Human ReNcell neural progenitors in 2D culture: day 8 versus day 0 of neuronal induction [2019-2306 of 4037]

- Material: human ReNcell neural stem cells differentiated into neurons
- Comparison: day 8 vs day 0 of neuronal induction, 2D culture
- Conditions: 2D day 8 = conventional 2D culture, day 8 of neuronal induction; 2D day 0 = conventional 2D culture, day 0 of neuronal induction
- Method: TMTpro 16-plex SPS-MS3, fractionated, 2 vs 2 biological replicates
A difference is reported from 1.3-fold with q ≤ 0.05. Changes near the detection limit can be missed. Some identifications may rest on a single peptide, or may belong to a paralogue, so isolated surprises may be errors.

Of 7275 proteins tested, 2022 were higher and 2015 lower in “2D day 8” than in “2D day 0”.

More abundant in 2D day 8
gene name,factor,same direction in
PPM1L,1.9x,2/2
SLC25A4,1.9x,2/2
CELSR1,1.9x,2/2
PTPMT1,1.9x,2/2
ANKFY1,1.9x,2/2
SENP8,1.9x,2/2
AHNAK,1.9x,2/2
LAMP2,1.9x,2/2
SOD2,1.8x,2/2
CNTNAP1,1.8x,2/2
ARHGAP35,1.8x,2/2
GAREM2,1.8x,2/2
SH3GLB2,1.8x,2/2
COL18A1,1.8x,2/2
MAP1S,1.8x,2/2
SIRT3,1.8x,2/2
OLFM2,1.8x,2/2
GPC4,1.8x,2/2
PPOX,1.8x,2/2
RCN2,1.8x,2/2
AMPH,1.8x,2/2
JUP,1.8x,2/2
MAP2K5,1.8x,2/2
RTN4,1.8x,2/2
CUL9,1.8x,2/2
APBB1,1.8x,2/2
UGP2,1.8x,2/2
ENTPD2,1.8x,2/2
IFT52,1.8x,2/2
CCDC80,1.8x,2/2
TARS3,1.8x,2/2
RAB28,1.8x,2/2
GALNS,1.8x,2/2
DCXR,1.8x,2/2
PNPLA6,1.8x,2/2
CLCC1,1.8x,2/2
KLHL26,1.8x,2/2
DOCK1,1.8x,2/2
GPSM2,1.8x,2/2
PPM1B,1.8x,2/2
RHOT1,1.8x,2/2
ERBIN,1.8x,2/2
STXBP3,1.8x,2/2
HEXA,1.8x,2/2
NR2F1,1.8x,2/2
MSN,1.8x,2/2
GYS1,1.8x,2/2
RBBP9,1.8x,2/2
NUBPL,1.8x,2/2
GLUL,1.8x,2/2
SCCPDH,1.8x,2/2
CASK,1.8x,2/2
RAB39B,1.8x,2/2
PARS2,1.8x,2/2
ZER1,1.8x,2/2
TDRKH,1.8x,2/2
BAG3,1.8x,2/2
CORO1B,1.8x,2/2
BTBD3,1.8x,2/2
VAT1,1.8x,2/2
GRAMD4,1.8x,2/2
CTNNA1,1.8x,2/2
PLEKHA5,1.8x,2/2
TBC1D24,1.8x,2/2
BCAP29,1.8x,2/2
ENPP4,1.8x,2/2
STAM2,1.8x,2/2
ASAP3,1.8x,2/2
GYS2,1.8x,2/2
CRACD,1.8x,2/2
TAGLN2,1.8x,2/2
FLNA,1.8x,2/2
DAAM1,1.8x,2/2
PGM3,1.8x,2/2
SLC38A10,1.8x,2/2
ENO3,1.8x,2/2
IFT140,1.8x,2/2
LPIN2,1.8x,2/2
ZBTB18,1.8x,2/2
AHDC1,1.8x,2/2
VCAN,1.8x,2/2
SAP30L,1.8x,2/2
DKK3,1.8x,2/2
PGLS,1.8x,2/2
APOL2,1.8x,2/2
CBR1,1.8x,2/2
MACROH2A2,1.8x,2/2
ZFYVE21,1.8x,2/2
FN3KRP,1.8x,2/2
PACS1,1.8x,2/2
PTGR1,1.8x,2/2
SUCO,1.8x,2/2
STAT2,1.8x,2/2
RHOC,1.8x,2/2
PLXNB2,1.8x,2/2
TMEM184B,1.8x,2/2
PHKB,1.8x,2/2
CAP2,1.8x,2/2
MYH10,1.8x,2/2
CETN2,1.8x,2/2
COL4A6,1.8x,2/2
PICK1,1.8x,2/2
ZNF512,1.8x,2/2
PRKRA,1.8x,2/2
WASF2,1.8x,2/2
EXOC4,1.8x,2/2
ABHD4,1.8x,2/2
PIGN,1.8x,2/2
KATNAL1,1.8x,2/2
ARHGAP5,1.8x,2/2
EXOC8,1.8x,2/2
AP1S2,1.8x,2/2
AGO3,1.8x,2/2
IMPACT,1.8x,2/2
APBA2,1.8x,2/2
ALG12,1.8x,2/2
RDH11,1.8x,2/2
ABCD4,1.8x,2/2
PIK3C2B,1.8x,2/2
DHRS4,1.8x,2/2
DZIP3,1.8x,2/2
NT5C2,1.8x,2/2
CAT,1.8x,2/2
WDR37,1.8x,2/2
DUSP19,1.8x,2/2
BPGM,1.8x,2/2
NFIB,1.8x,2/2
SARAF,1.8x,2/2
NF1,1.8x,2/2
JAG1,1.8x,2/2
DENND5B,1.8x,2/2
LZTFL1,1.8x,2/2
NTN1,1.8x,2/2
IFT70B,1.8x,2/2
EXOC5,1.8x,2/2
ECH1,1.8x,2/2
IQCB1,1.8x,2/2
AMIGO2,1.8x,2/2
CUL5,1.8x,2/2
TBC1D2B,1.8x,2/2
CARD8,1.8x,2/2
SLC12A4,1.8x,2/2
GCDH,1.8x,2/2
PIKFYVE,1.8x,2/2

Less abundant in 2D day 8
symbol,factor,same direction in
LIMD2,1.7x,2/2
MTA2,1.7x,2/2
AAMP,1.7x,2/2
CTU1,1.7x,2/2
PHF8,1.7x,2/2
IPO5,1.7x,2/2
GPN3,1.7x,2/2
MIER1,1.7x,2/2
MAP3K20,1.7x,2/2
TRMT1,1.7x,2/2
LIG4,1.7x,2/2
SRSF8,1.7x,2/2
LARP4B,1.7x,2/2
RACK1,1.7x,2/2
CFAP298,1.7x,2/2
RPL11,1.7x,2/2
CDYL,1.7x,2/2
CHLSN,1.7x,2/2
EARS2,1.7x,2/2
CHERP,1.7x,2/2
LZTS2,1.7x,2/2
MRPS28,1.7x,2/2
RPL19,1.7x,2/2
MRPS11,1.7x,2/2
PMF1,1.7x,2/2
THOC1,1.7x,2/2
YTHDC2,1.7x,2/2
EIF3I,1.7x,2/2
MEN1,1.7x,2/2
DDX3X,1.7x,2/2
FERMT1,1.7x,2/2
GPATCH1,1.7x,2/2
CNOT6,1.7x,2/2
TENT4B,1.7x,2/2
UBR7,1.7x,2/2
RCC1,1.7x,2/2
UBE2B,1.7x,2/2
RPAP3,1.7x,2/2
DNAJC30,1.7x,2/2
HOMER1,1.7x,2/2
ERCC5,1.7x,2/2
INTS3,1.7x,2/2
CGGBP1,1.7x,2/2
ZCCHC8,1.7x,2/2
MEAF6,1.7x,2/2
DNAJA1,1.7x,2/2
RPS5,1.7x,2/2
TXNL4A,1.7x,2/2
ELOF1,1.7x,2/2
SF3B4,1.7x,2/2
WDR73,1.7x,2/2
WTAP,1.7x,2/2
LUC7L2,1.7x,2/2
PTCD3,1.7x,2/2
PAPOLA,1.7x,2/2
GEMIN6,1.7x,2/2
BCL10,1.7x,2/2
NCOA7,1.7x,2/2
CLPX,1.7x,2/2
GLA,1.7x,2/2
CTU2,1.7x,2/2
PDCD10,1.7x,2/2
TDP2,1.7x,2/2
FTSJ1,1.7x,2/2
SRSF6,1.7x,2/2
PCM1,1.7x,2/2
CCT8,1.7x,2/2
MRPL14,1.7x,2/2
SPEN,1.7x,2/2
MRPL45,1.7x,2/2
ZC3H15,1.7x,2/2
GTF3C3,1.7x,2/2
MAT2B,1.7x,2/2
SF3A3,1.7x,2/2
WIZ,1.7x,2/2
CAD,1.7x,2/2
ARID2,1.7x,2/2
UBE2W,1.7x,2/2
TIMM50,1.7x,2/2
DUSP16,1.7x,2/2
MED25,1.7x,2/2
RPL30,1.7x,2/2
LSG1,1.7x,2/2
RPL23,1.7x,2/2
RWDD4,1.7x,2/2
FKBP5,1.7x,2/2
UBE2K,1.7x,2/2
OSBPL3,1.7x,2/2
CUSTOS,1.7x,2/2
U2SURP,1.7x,2/2
KLHL7,1.7x,2/2
SMS,1.7x,2/2
MRPS22,1.7x,2/2
AP1S1,1.7x,2/2
UBAP2L,1.7x,2/2
CRCP,1.7x,2/2
INTS11,1.7x,2/2
MRPL41,1.7x,2/2
SNW1,1.7x,2/2
BAZ1B,1.7x,2/2
RPL18A,1.7x,2/2
ANKRD52,1.7x,2/2
PUS10,1.7x,2/2
LBR,1.7x,2/2
ACVR1,1.7x,2/2
LRPPRC,1.7x,2/2
SNU13,1.6x,2/2
MRPS7,1.6x,2/2
EEF1B2,1.6x,2/2
PIN4,1.6x,2/2
TCF12,1.6x,2/2
ALDH3A1,1.6x,2/2
PLOD1,1.6x,2/2
SETD7,1.6x,2/2
GRWD1,1.6x,2/2
MMP14,1.6x,2/2
RNF181,1.6x,2/2
UBE2G1,1.6x,2/2
ESS2,1.6x,2/2
SPATS2,1.6x,2/2
CCT2,1.6x,2/2
ADNP,1.6x,2/2
DAP3,1.6x,2/2
MAEA,1.6x,2/2
PRRC2C,1.6x,2/2
QTRT2,1.6x,2/2
ATF7IP,1.6x,2/2
PKN2,1.6x,2/2
ETF1,1.6x,2/2
ZCCHC10,1.6x,2/2
INTS4,1.6x,2/2
HOXB4,1.6x,2/2
TRAP1,1.6x,2/2
SCO2,1.6x,2/2
PTS,1.6x,2/2
FADS1,1.6x,2/2
GEMIN2,1.6x,2/2
CDK12,1.6x,2/2
PDLIM1,1.6x,2/2
SERF2,1.6x,2/2
BCL7B,1.6x,2/2
KDM1A,1.6x,2/2
TMF1,1.6x,2/2
MTFMT,1.6x,2/2